Title: A8K769 Secretory carrier-associated membrane protein, Homo sapiens

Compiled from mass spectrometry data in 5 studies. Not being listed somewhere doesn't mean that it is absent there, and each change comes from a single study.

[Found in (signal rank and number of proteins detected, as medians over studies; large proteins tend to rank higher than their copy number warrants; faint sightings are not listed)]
  hTERT-BJ-5ta fibroblasts	rank 840 of 2300 (1 study)
  coronary artery smooth muscle cells	rank 1500 of 3600 (2 studies, 1200 to 1800)
  gingival fibroblasts (Homo sapiens with Human alphaherpesvirus 1)	rank 3600 of 5200 (1 study)

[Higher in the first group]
  day 12 of hepatogenic differentiation vs day 0 undifferentiated — human induced pluripotent stem cells undergoing hepatogenic differentiation — 5.5x (n=4)
  day 12 of HC3X differentiation vs day 0 undifferentiated — human induced pluripotent stem cells undergoing hepatogenic differentiation — 6.6x (n=4)
  day 20 of HC3X differentiation vs day 0 undifferentiated — human induced pluripotent stem cells undergoing hepatogenic differentiation — 6.7x (n=4)